UpU

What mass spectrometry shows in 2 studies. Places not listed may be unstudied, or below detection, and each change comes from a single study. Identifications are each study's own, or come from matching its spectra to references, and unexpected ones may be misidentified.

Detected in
colon contents (Mus musculus) [1 study]
cecal contents (Mus musculus) [1 study]
colon mucosa (Mus musculus) [1 study]